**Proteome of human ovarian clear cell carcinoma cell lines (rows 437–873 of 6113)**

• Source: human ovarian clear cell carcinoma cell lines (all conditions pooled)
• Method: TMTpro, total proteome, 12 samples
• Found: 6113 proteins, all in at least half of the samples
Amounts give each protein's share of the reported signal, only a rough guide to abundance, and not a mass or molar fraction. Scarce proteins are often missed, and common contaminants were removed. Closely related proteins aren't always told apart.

rank	gene	description	amount (%)
437	GOT1	Aspartate aminotransferase, cytoplasmic	0.046
438	AGL	Glycogen debranching enzyme	0.046
439	HECTD1	E3 ubiquitin-protein ligase HECTD1	0.046
440	HNRNPA3	Heterogeneous nuclear ribonucleoprotein A3	0.045
441	NSUN2	RNA cytosine C(5)-methyltransferase NSUN2	0.045
442	SEC23IP	SEC23-interacting protein	0.045
443	RPS18	Small ribosomal subunit protein uS13	0.045
444	PSMC3	26S proteasome regulatory subunit 6A	0.045
445	EIF4A1	Eukaryotic initiation factor 4A-I	0.045
446	EHD1	EH domain-containing protein 1	0.045
447	KARS1	Lysine--tRNA ligase	0.045
448	FERMT2	Fermitin family homolog 2	0.045
449	SUPT6H	Transcription elongation factor SPT6	0.045
450	RRM1	Ribonucleoside-diphosphate reductase large subunit	0.045
451	PDIA6	Protein disulfide-isomerase A6	0.045
452	HK2	Hexokinase-2	0.045
453	LASP1	LIM and SH3 domain protein 1	0.045
454	PSAT1	Phosphoserine aminotransferase	0.045
455	ACTR2	Actin-related protein 2	0.045
456	LMNB2	Lamin-B2	0.045
457	RPL13A	Large ribosomal subunit protein uL13	0.045
458	KPNA2	Importin subunit alpha-1	0.044
459	DEK	Protein DEK	0.044
460	IGF2R	Cation-independent mannose-6-phosphate receptor	0.044
461	STAT1	Signal transducer and activator of transcription 1-alpha/beta	0.044
462	RANGAP1	Ran GTPase-activating protein 1	0.044
463	GEMIN5	Gem-associated protein 5	0.044
464	EIF3L	Eukaryotic translation initiation factor 3 subunit L	0.044
465	RUVBL1	RuvB-like 1	0.044
466	ABCE1	ATP-binding cassette sub-family E member 1	0.044
467	FUBP1	Far upstream element-binding protein 1	0.044
468	UTP20	Small subunit processome component 20 homolog	0.044
469	HMGB2	High mobility group protein B2	0.044
470	SEC16A	Protein transport protein Sec16A	0.044
471	SRP68	Signal recognition particle subunit SRP68	0.044
472	DHX30	ATP-dependent RNA helicase DHX30	0.044
473	ALCAM	CD166 antigen	0.044
474	TJP1	Tight junction protein 1	0.044
475	SHTN1	Shootin-1	0.044
476	RPS11	Small ribosomal subunit protein uS17	0.044
477	UBAP2L	Ubiquitin-associated protein 2-like	0.044
478	SEPTIN7	Septin-7	0.044
479	PFAS	Phosphoribosylformylglycinamidine synthase	0.043
480	SYAP1	Synapse-associated protein 1	0.043
481	RPS8	Small ribosomal subunit protein eS8	0.043
482	MCM5	DNA replication licensing factor MCM5	0.043
483	RPS6	Small ribosomal subunit protein eS6	0.043
484	PNPT1	Polyribonucleotide nucleotidyltransferase 1, mitochondrial	0.043
485	SRPRA	Signal recognition particle receptor subunit alpha	0.043
486	AHSA1	Activator of 90 kDa heat shock protein ATPase homolog 1	0.043
487	PRKCSH	Glucosidase 2 subunit beta	0.043
488	CTPS1	CTP synthase 1	0.043
489	ABCF1	ATP-binding cassette sub-family F member 1	0.043
490	STRAP	Serine-threonine kinase receptor-associated protein	0.043
491	SART3	Spliceosome associated factor 3, U4/U6 recycling protein	0.043
492	RPA1	Replication protein A 70 kDa DNA-binding subunit	0.043
493	NAT10	RNA cytidine acetyltransferase	0.043
494	NONO	Non-POU domain-containing octamer-binding protein	0.043
495	HCFC1	Host cell factor 1	0.043
496	H1-2	Histone H1.2	0.043
497	NNT	NAD(P) transhydrogenase, mitochondrial	0.043
498	P4HA1	Prolyl 4-hydroxylase subunit alpha-1	0.042
499	COPS4	COP9 signalosome complex subunit 4	0.042
500	RPL28	Large ribosomal subunit protein eL28	0.042
501	EIF3E	Eukaryotic translation initiation factor 3 subunit E	0.042
502	CPT2	Carnitine O-palmitoyltransferase 2, mitochondrial	0.042
503	PTGES3	Prostaglandin E synthase 3	0.042
504	MSH2	DNA mismatch repair protein Msh2	0.042
505	RPS12	Small ribosomal subunit protein eS12	0.042
506	PHB1	Prohibitin 1	0.042
507	PRPF40A	Pre-mRNA-processing factor 40 homolog A	0.042
508	ATP11A	Phospholipid-transporting ATPase IH	0.042
509	CRYZ	Quinone oxidoreductase	0.042
510	WDHD1	WD repeat and HMG-box DNA-binding protein 1	0.042
511	PRPF6	Pre-mRNA-processing factor 6	0.042
512	AP2A1	AP-2 complex subunit alpha-1	0.042
513	NUP155	Nuclear pore complex protein Nup155	0.042
514	PGM2	Phosphopentomutase	0.042
515	GSN	Gelsolin	0.041
516	PSMD12	26S proteasome non-ATPase regulatory subunit 12	0.041
517	FH	Fumarate hydratase, mitochondrial	0.041
518	TPX2	Targeting protein for Xklp2	0.041
519	TRIP12	E3 ubiquitin-protein ligase TRIP12	0.041
520	RAD23B	UV excision repair protein RAD23 homolog B	0.041
521	SEPTIN9	Septin-9	0.041
522	DNAJC7	DnaJ homolog subfamily C member 7	0.041
523	SUPT5H	Transcription elongation factor SPT5	0.041
524	SLC25A24	Mitochondrial adenyl nucleotide antiporter SLC25A24	0.041
525	EEF1B2	Elongation factor 1-beta	0.041
526	EIF4A3	Eukaryotic initiation factor 4A-III	0.041
527	RPL17	Large ribosomal subunit protein uL22	0.041
528	RNF213	E3 ubiquitin-protein ligase RNF213	0.041
529	ACOT9	Acyl-coenzyme A thioesterase 9, mitochondrial	0.041
530	NARS1	Asparagine--tRNA ligase, cytoplasmic	0.041
531	LARP1	La-related protein 1	0.041
532	DDX23	Probable ATP-dependent RNA helicase DDX23	0.041
533	ATXN2L	Ataxin-2-like protein	0.041
534	ADH5	Alcohol dehydrogenase class-3	0.041
535	SLC3A2	Amino acid transporter heavy chain SLC3A2	0.041
536	SDHA	Succinate dehydrogenase [ubiquinone] flavoprotein subunit, mitochondrial	0.04
537	THOC2	THO complex subunit 2	0.04
538	RPL12	Large ribosomal subunit protein uL11	0.04
539	GLS	Glutaminase kidney isoform, mitochondrial	0.04
540	TXNDC5	Thioredoxin domain-containing protein 5	0.04
541	NAMPT	Nicotinamide phosphoribosyltransferase	0.04
542	RPL11	Large ribosomal subunit protein uL5	0.04
543	EIF2S3	Eukaryotic translation initiation factor 2 subunit 3	0.04
544	PFKM	ATP-dependent 6-phosphofructokinase, muscle type	0.04
545	PSMD6	26S proteasome non-ATPase regulatory subunit 6	0.04
546	HNRNPR	Heterogeneous nuclear ribonucleoprotein R	0.04
547	MACROH2A1	Core histone macro-H2A.1	0.04
548	HNRNPF	Heterogeneous nuclear ribonucleoprotein F	0.04
549	CD2AP	CD2-associated protein	0.04
550	CALD1	Caldesmon	0.04
551	GSPT1	Eukaryotic peptide chain release factor GTP-binding subunit ERF3A	0.04
552	CTNNA1	Catenin alpha-1	0.04
553	FUBP3	Far upstream element-binding protein 3	0.04
554	PCNA	Proliferating cell nuclear antigen	0.04
555	CAPN1	Calpain-1 catalytic subunit	0.04
556	BIRC6	Dual E2 ubiquitin-conjugating enzyme/E3 ubiquitin-protein ligase BIRC6	0.04
557	DDX42	ATP-dependent RNA helicase DDX42	0.04
558	ACADM	Medium-chain specific acyl-CoA dehydrogenase, mitochondrial	0.039
559	MIA3	Transport and Golgi organization protein 1 homolog	0.039
560	CTNND1	Catenin delta-1	0.039
561	RPL8	Large ribosomal subunit protein uL2	0.039
562	PSMC4	26S proteasome regulatory subunit 6B	0.039
563	XPO7	Exportin-7	0.039
564	IDH1	Isocitrate dehydrogenase [NADP] cytoplasmic	0.039
565	UGDH	UDP-glucose 6-dehydrogenase	0.039
566	ENAH	Protein enabled homolog	0.039
567	GAPVD1	GTPase-activating protein and VPS9 domain-containing protein 1	0.039
568	ALDH1A1	Aldehyde dehydrogenase 1A1	0.039
569	AKAP9	A-kinase anchor protein 9	0.039
570	NOP56	Nucleolar protein 56	0.039
571	FANCI	Fanconi anemia group I protein	0.039
572	ALDH9A1	4-trimethylaminobutyraldehyde dehydrogenase	0.039
573	ANXA11	Annexin A11	0.039
574	PLIN3	Perilipin-3	0.039
575	PLAA	Phospholipase A-2-activating protein	0.039
576	PPA2	Inorganic pyrophosphatase 2, mitochondrial	0.039
577	CLUH	Clustered mitochondria protein homolog	0.039
578	AP2M1	AP-2 complex subunit mu	0.039
579	FAT1	Protocadherin Fat 1	0.039
580	KLC1	Kinesin light chain 1	0.039
581	ACAA2	3-ketoacyl-CoA thiolase, mitochondrial	0.039
582	IMPDH2	Inosine-5'-monophosphate dehydrogenase 2	0.039
583	USP47	Ubiquitin carboxyl-terminal hydrolase 47	0.038
584	XPO5	Exportin-5	0.038
585	ABCF2	ATP-binding cassette sub-family F member 2	0.038
586	MALT1	Mucosa-associated lymphoid tissue lymphoma translocation protein 1	0.038
587	RPL13	Large ribosomal subunit protein eL13	0.038
588	ZFR	Zinc finger RNA-binding protein	0.038
589	GPD2	Glycerol-3-phosphate dehydrogenase, mitochondrial	0.038
590	POLD1	DNA polymerase delta catalytic subunit	0.038
591	RPS16	Small ribosomal subunit protein uS9	0.038
592	FAM120A	Constitutive coactivator of PPAR-gamma-like protein 1	0.038
593	EIF5	Eukaryotic translation initiation factor 5	0.038
594	RPS10	Small ribosomal subunit protein eS10	0.038
595	AP3D1	AP-3 complex subunit delta-1	0.038
596	SHMT2	Serine hydroxymethyltransferase, mitochondrial	0.038
597	OGDH	2-oxoglutarate dehydrogenase complex component E1	0.038
598	YWHAH	14-3-3 protein eta	0.038
599	RAI14	Ankycorbin	0.038
600	GNL3	Guanine nucleotide-binding protein-like 3	0.038
601	RBM28	RNA-binding protein 28	0.038
602	DOCK7	Dedicator of cytokinesis protein 7	0.038
603	GSR	Glutathione reductase, mitochondrial	0.038
604	OPA1	Dynamin-like GTPase OPA1, mitochondrial	0.038
605	RBM14	RNA-binding protein 14	0.038
606	SEC31A	Protein transport protein Sec31A	0.038
607	TOR1AIP1	Torsin-1A-interacting protein 1	0.038
608	PPID	Peptidyl-prolyl cis-trans isomerase D	0.038
609	DNAJA2	DnaJ homolog subfamily A member 2	0.037
610	ERBIN	Erbin	0.037
611	CARS1	Cysteine--tRNA ligase, cytoplasmic	0.037
612	PRMT1	Protein arginine N-methyltransferase 1	0.037
613	NUP214	Nuclear pore complex protein Nup214	0.037
614	ATP13A1	Endoplasmic reticulum transmembrane helix translocase	0.037
615	POLR1A	DNA-directed RNA polymerase I subunit RPA1	0.037
616	RPS6KA1	Ribosomal protein S6 kinase alpha-1	0.037
617	RO60	RNA-binding protein RO60	0.037
618	SRSF3	Serine/arginine-rich splicing factor 3	0.037
619	SNRNP70	U1 small nuclear ribonucleoprotein 70 kDa	0.037
620	SSRP1	FACT complex subunit SSRP1	0.037
621	ATP6V1A	V-type proton ATPase catalytic subunit A	0.037
622	SRP72	Signal recognition particle subunit SRP72	0.037
623	IPO4	Importin-4	0.037
624	MMS19	MMS19 nucleotide excision repair protein homolog	0.037
625	FARSB	Phenylalanine--tRNA ligase beta subunit	0.037
626	USP5	Ubiquitin carboxyl-terminal hydrolase 5	0.037
627	IPO9	Importin-9	0.037
628	PARD3	Partitioning defective 3 homolog	0.037
629	APEH	Acylamino-acid-releasing enzyme	0.037
630	C1QBP	Complement component 1 Q subcomponent-binding protein, mitochondrial	0.037
631	HNRNPUL2	Heterogeneous nuclear ribonucleoprotein U-like protein 2	0.037
632	LANCL1	Glutathione S-transferase LANCL1	0.037
633	KNTC1	Kinetochore-associated protein 1	0.037
634	SUGT1	Protein SGT1 homolog	0.037
635	UGP2	UTP--glucose-1-phosphate uridylyltransferase	0.037
636	DDX24	ATP-dependent RNA helicase DDX24	0.037
637	GLRX3	Glutaredoxin-3	0.037
638	NES	Nestin	0.037
639	PPP6R3	Serine/threonine-protein phosphatase 6 regulatory subunit 3	0.036
640	COTL1	Coactosin-like protein	0.036
641	U2SURP	U2 snRNP-associated SURP motif-containing protein	0.036
642	CCAR1	Cell division cycle and apoptosis regulator protein 1	0.036
643	G3BP1	Ras GTPase-activating protein-binding protein 1	0.036
644	SRP54	Signal recognition particle subunit SRP54	0.036
645	FBL	rRNA 2'-O-methyltransferase fibrillarin	0.036
646	RAB7A	Ras-related protein Rab-7a	0.036
647	SOD1	Superoxide dismutase [Cu-Zn]	0.036
648	FAS	Tumor necrosis factor receptor superfamily member 6	0.036
649	SNX1	Sorting nexin-1	0.036
650	RPS19	Small ribosomal subunit protein eS19	0.036
651	YWHAB	14-3-3 protein beta/alpha	0.036
652	PGM3	Phosphoacetylglucosamine mutase	0.036
653	CPNE3	Copine-3	0.036
654	SCRIB	Protein scribble homolog	0.036
655	FKBP3	Peptidyl-prolyl cis-trans isomerase FKBP3	0.036
656	ADAM10	Disintegrin and metalloproteinase domain-containing protein 10	0.036
657	USP24	Ubiquitin carboxyl-terminal hydrolase 24	0.036
658	ASPH	Aspartyl/asparaginyl beta-hydroxylase	0.036
659	ACO1	Cytoplasmic aconitate hydratase	0.036
660	CDKN2AIP	CDKN2A-interacting protein	0.036
661	ATP5PD	ATP synthase peripheral stalk subunit d, mitochondrial	0.036
662	GOLGA3	Golgin subfamily A member 3	0.036
663	EPHA2	Ephrin type-A receptor 2	0.036
664	PPME1	Protein phosphatase methylesterase 1	0.035
665	ARFGAP3	ADP-ribosylation factor GTPase-activating protein 3	0.035
666	ASCC3	Activating signal cointegrator 1 complex subunit 3	0.035
667	RPL24	Large ribosomal subunit protein eL24	0.035
668	AK3	GTP:AMP phosphotransferase AK3, mitochondrial	0.035
669	PEBP1	Phosphatidylethanolamine-binding protein 1	0.035
670	GALNT2	Polypeptide N-acetylgalactosaminyltransferase 2	0.035
671	TRMT10C	tRNA methyltransferase 10 homolog C	0.035
672	ECH1	Delta(3,5)-Delta(2,4)-dienoyl-CoA isomerase, mitochondrial	0.035
673	EEF1D	Elongation factor 1-delta	0.035
674	PARK7	Parkinson disease protein 7	0.035
675	WDR91	WD repeat-containing protein 91	0.035
676	PSME2	Proteasome activator complex subunit 2	0.035
677	BTF3	Transcription factor BTF3	0.035
678	ARHGAP1	Rho GTPase-activating protein 1	0.035
679	AP2B1	AP-2 complex subunit beta	0.035
680	DDX27	Probable ATP-dependent RNA helicase DDX27	0.035
681	GSTM3	Glutathione S-transferase Mu 3	0.035
682	S100A11	Protein S100-A11	0.035
683	AQR	RNA helicase aquarius	0.035
684	BZW1	eIF5-mimic protein 2	0.035
685	NLN	Neurolysin, mitochondrial	0.035
686	POP1	Ribonucleases P/MRP protein subunit POP1	0.035
687	ERC1	ELKS/Rab6-interacting/CAST family member 1	0.035
688	SRSF1	Serine/arginine-rich splicing factor 1	0.035
689	AP3B1	AP-3 complex subunit beta-1	0.035
690	PKN2	Serine/threonine-protein kinase N2	0.035
691	GFM1	Elongation factor G, mitochondrial	0.035
692	RSF1	Remodeling and spacing factor 1	0.034
693	WAPL	Wings apart-like protein homolog	0.034
694	RECQL	ATP-dependent DNA helicase Q1	0.034
695	ERP29	Endoplasmic reticulum resident protein 29	0.034
696	PPIF	Peptidyl-prolyl cis-trans isomerase F, mitochondrial	0.034
697	CLPX	ATP-dependent clpX-like chaperone, mitochondrial	0.034
698	EIF3I	Eukaryotic translation initiation factor 3 subunit I	0.034
699	DIS3	Exosome complex exonuclease RRP44	0.034
700	EIF2S1	Eukaryotic translation initiation factor 2 subunit 1	0.034
701	DLD	Dihydrolipoyl dehydrogenase, mitochondrial	0.034
702	IDH2	Isocitrate dehydrogenase [NADP], mitochondrial	0.034
703	GTPBP4	GTP-binding protein 4	0.034
704	TXN	Thioredoxin	0.034
705	PLS1	Plastin-1	0.034
706	CDC37	Hsp90 co-chaperone Cdc37	0.034
707	PGM1	Phosphoglucomutase-1	0.034
708	EEA1	Early endosome antigen 1	0.034
709	GSTO1	Glutathione S-transferase omega-1	0.034
710	RPL14	Large ribosomal subunit protein eL14	0.034
711	RPS23	Small ribosomal subunit protein uS12	0.034
712	SEPTIN2	Septin-2	0.034
713	API5	Apoptosis inhibitor 5	0.034
714	S100A13	Protein S100-A13	0.034
715	HNRNPUL1	Heterogeneous nuclear ribonucleoprotein U-like protein 1	0.034
716	ATL3	Atlastin-3	0.034
717	LETM1	Mitochondrial proton/calcium exchanger protein	0.034
718	ITGA3	Integrin alpha-3	0.034
719	UQCRC2	Cytochrome b-c1 complex subunit 2, mitochondrial	0.033
720	HARS1	Histidine--tRNA ligase, cytoplasmic	0.033
721	HLTF	Helicase-like transcription factor	0.033
722	HTATSF1	17S U2 SnRNP complex component HTATSF1	0.033
723	EPS15L1	Epidermal growth factor receptor substrate 15-like 1	0.033
724	HBS1L	HBS1-like protein	0.033
725	TUBB	Tubulin beta chain	0.033
726	RNF40	E3 ubiquitin-protein ligase BRE1B	0.033
727	SEC23A	Protein transport protein Sec23A	0.033
728	POLR2B	DNA-directed RNA polymerase II subunit RPB2	0.033
729	LRRC59	Leucine-rich repeat-containing protein 59	0.033
730	TXLNA	Alpha-taxilin	0.033
731	IK	Protein Red	0.033
732	KHDRBS1	KH domain-containing, RNA-binding, signal transduction-associated protein 1	0.033
733	CD44	CD44 antigen	0.033
734	NDUFS1	NADH-ubiquinone oxidoreductase 75 kDa subunit, mitochondrial	0.033
735	USP10	Ubiquitin carboxyl-terminal hydrolase 10	0.033
736	GRPEL1	GrpE protein homolog 1, mitochondrial	0.033
737	ATP6V1C1	V-type proton ATPase subunit C 1	0.033
738	SART1	U4/U6.U5 tri-snRNP-associated protein 1	0.033
739	PTPN1	Tyrosine-protein phosphatase non-receptor type 1	0.033
740	PREP	Prolyl endopeptidase	0.033
741	DYNC1LI1	Cytoplasmic dynein 1 light intermediate chain 1	0.033
742	SF3A3	Splicing factor 3A subunit 3	0.033
743	BPTF	Nucleosome-remodeling factor subunit BPTF	0.033
744	NUP50	Nuclear pore complex protein Nup50	0.033
745	DNAJB1	DnaJ homolog subfamily B member 1	0.033
746	SCAF11	Protein SCAF11	0.033
747	MAGED2	Melanoma-associated antigen D2	0.033
748	PSMC5	26S proteasome regulatory subunit 8	0.033
749	CPSF1	Cleavage and polyadenylation specificity factor subunit 1	0.033
750	PAK2	Serine/threonine-protein kinase PAK 2	0.033
751	ZC3H15	Zinc finger CCCH domain-containing protein 15	0.033
752	NUP160	Nuclear pore complex protein Nup160	0.033
753	VDAC3	Non-selective voltage-gated ion channel VDAC3	0.033
754	TXNRD1	Thioredoxin reductase 1, cytoplasmic	0.032
755	S100A6	Protein S100-A6	0.032
756	PRKAR1A	cAMP-dependent protein kinase type I-alpha regulatory subunit	0.032
757	CARMIL1	F-actin-uncapping protein LRRC16A	0.032
758	SPAG9	C-Jun-amino-terminal kinase-interacting protein 4	0.032
759	SCP2	Sterol carrier protein 2	0.032
760	NCAPG	Condensin complex subunit 3	0.032
761	BZW2	eIF5-mimic protein 1	0.032
762	MTCL1	Microtubule cross-linking factor 1	0.032
763	CAPN2	Calpain-2 catalytic subunit	0.032
764	RAP1GDS1	Rap1 GTPase-GDP dissociation stimulator 1	0.032
765	RB1	Retinoblastoma-associated protein	0.032
766	SERPINB9	Serpin B9	0.032
767	TCEA1	Transcription elongation factor A protein 1	0.032
768	IKBIP	Inhibitor of nuclear factor kappa-B kinase-interacting protein	0.032
769	PLCB3	1-phosphatidylinositol 4,5-bisphosphate phosphodiesterase beta-3	0.032
770	MAT2A	S-adenosylmethionine synthase isoform type-2	0.032
771	NEMF	Ribosome quality control complex subunit NEMF	0.032
772	CIP2A	Protein CIP2A	0.032
773	CYFIP1	Cytoplasmic FMR1-interacting protein 1	0.032
774	NUFIP2	FMR1-interacting protein NUFIP2	0.032
775	PFKL	ATP-dependent 6-phosphofructokinase, liver type	0.032
776	ACAD9	Complex I assembly factor ACAD9, mitochondrial	0.032
777	EIF4B	Eukaryotic translation initiation factor 4B	0.032
778	PRPF3	U4/U6 small nuclear ribonucleoprotein Prp3	0.032
779	POGZ	Pogo transposable element with ZNF domain	0.032
780	RPL21	Large ribosomal subunit protein eL21	0.032
781	TSR1	Pre-rRNA-processing protein TSR1 homolog	0.032
782	PSMD9	26S proteasome non-ATPase regulatory subunit 9	0.032
783	GOLGA2	Golgin subfamily A member 2	0.032
784	RPS15	Small ribosomal subunit protein uS19	0.032
785	FXR1	RNA-binding protein FXR1	0.031
786	STT3A	Dolichyl-diphosphooligosaccharide--protein glycosyltransferase subunit STT3A	0.031
787	EIF3D	Eukaryotic translation initiation factor 3 subunit D	0.031
788	MAPRE1	Microtubule-associated protein RP/EB family member 1	0.031
789	RTRAF	RNA transcription, translation and transport factor protein	0.031
790	NUDCD1	NudC domain-containing protein 1	0.031
791	UBA2	SUMO-activating enzyme subunit 2	0.031
792	MCCC2	Methylcrotonoyl-CoA carboxylase beta chain, mitochondrial	0.031
793	CAVIN2	Caveolae-associated protein 2	0.031
794	TPT1	Translationally-controlled tumor protein	0.031
795	SLC25A3	Solute carrier family 25 member 3	0.031
796	PSME3	Proteasome activator complex subunit 3	0.031
797	RTF1	RNA polymerase-associated protein RTF1 homolog	0.031
798	SFN	14-3-3 protein sigma	0.031
799	H1-4	Histone H1.4	0.031
800	RPL9	Large ribosomal subunit protein uL6	0.031
801	PTPN23	Tyrosine-protein phosphatase non-receptor type 23	0.031
802	TBCA	Tubulin-specific chaperone A	0.031
803	EDC4	Enhancer of mRNA-decapping protein 4	0.031
804	ZFYVE16	Zinc finger FYVE domain-containing protein 16	0.031
805	SOD2	Superoxide dismutase [Mn], mitochondrial	0.031
806	AGPS	Alkyldihydroxyacetonephosphate synthase, peroxisomal	0.031
807	CNN3	Calponin-3	0.031
808	CLIC4	Chloride intracellular channel protein 4	0.031
809	KDM3B	Lysine-specific demethylase 3B	0.031
810	HERC4	Probable E3 ubiquitin-protein ligase HERC4	0.031
811	PRRC2A	Protein PRRC2A	0.031
812	EGFR	Epidermal growth factor receptor	0.031
813	H1-10	Histone H1.10	0.031
814	MDN1	Midasin	0.031
815	RAB10	Ras-related protein Rab-10	0.031
816	AIFM1	Apoptosis-inducing factor 1, mitochondrial	0.031
817	ASNS	Asparagine synthetase [glutamine-hydrolyzing]	0.031
818	NUP107	Nuclear pore complex protein Nup107	0.03
819	ARFGEF1	Brefeldin A-inhibited guanine nucleotide-exchange protein 1	0.03
820	PPP5C	Serine/threonine-protein phosphatase 5	0.03
821	RALY	RNA-binding protein Raly	0.03
822	HTT	Huntingtin	0.03
823	VBP1	Prefoldin subunit 3	0.03
824	VAPA	Vesicle-associated membrane protein-associated protein A	0.03
825	CUL3	Cullin-3	0.03
826	PSMD4	26S proteasome non-ATPase regulatory subunit 4	0.03
827	DPYSL2	Dihydropyrimidinase-related protein 2	0.03
828	PRMT5	Protein arginine N-methyltransferase 5	0.03
829	PRPF31	U4/U6 small nuclear ribonucleoprotein Prp31	0.03
830	FKBP10	Peptidyl-prolyl cis-trans isomerase FKBP10	0.03
831	DDX6	Probable ATP-dependent RNA helicase DDX6	0.03
832	PCM1	Pericentriolar material 1 protein	0.03
833	PABPC4	Polyadenylate-binding protein 4	0.03
834	VASP	Vasodilator-stimulated phosphoprotein	0.03
835	TRRAP	Transformation/transcription domain-associated protein	0.03
836	CNN2	Calponin-2	0.03
837	SBDS	Ribosome maturation protein SBDS	0.03
838	TRIP11	Thyroid receptor-interacting protein 11	0.03
839	NUP210	Nuclear pore membrane glycoprotein 210	0.03
840	RPS15A	Small ribosomal subunit protein uS8	0.03
841	AIMP1	Aminoacyl tRNA synthase complex-interacting multifunctional protein 1	0.03
842	STXBP2	Syntaxin-binding protein 2	0.03
843	SAE1	SUMO-activating enzyme subunit 1	0.03
844	RNH1	Ribonuclease inhibitor	0.03
845	SRP14	Signal recognition particle 14 kDa protein	0.03
846	CLINT1	Clathrin interactor 1	0.03
847	PSMD11	26S proteasome non-ATPase regulatory subunit 11	0.03
848	STAU2	Double-stranded RNA-binding protein Staufen homolog 2	0.03
849	SNX6	Sorting nexin-6	0.03
850	GTF2E2	Transcription initiation factor IIE subunit beta	0.03
851	DKC1	H/ACA ribonucleoprotein complex subunit DKC1	0.03
852	MDC1	Mediator of DNA damage checkpoint protein 1	0.03
853	PDHA1	Pyruvate dehydrogenase E1 component subunit alpha, somatic form, mitochondrial	0.03
854	PHGDH	D-3-phosphoglycerate dehydrogenase	0.03
855	ARHGAP18	Rho GTPase-activating protein 18	0.03
856	PSMA3	Proteasome subunit alpha type-3	0.03
857	ARPC1B	Actin-related protein 2/3 complex subunit 1B	0.03
858	CTR9	RNA polymerase-associated protein CTR9 homolog	0.03
859	RPS13	Small ribosomal subunit protein uS15	0.03
860	DHX29	ATP-dependent RNA helicase DHX29	0.03
861	RPS17	Small ribosomal subunit protein eS17	0.03
862	LRPAP1	Alpha-2-macroglobulin receptor-associated protein	0.03
863	PARN	Poly(A)-specific ribonuclease PARN	0.03
864	LMAN2	Vesicular integral-membrane protein VIP36	0.03
865	TACC3	Transforming acidic coiled-coil-containing protein 3	0.03
866	PSMA7	Proteasome subunit alpha type-7	0.029
867	FDXR	NADPH:adrenodoxin oxidoreductase, mitochondrial	0.029
868	EXOC5	Exocyst complex component 5	0.029
869	RPS5	Small ribosomal subunit protein uS7	0.029
870	BRD4	Bromodomain-containing protein 4	0.029
871	CIAPIN1	Anamorsin	0.029
872	RNF20	E3 ubiquitin-protein ligase BRE1A	0.029
873	SACM1L	Phosphatidylinositol-3-phosphatase SAC1	0.029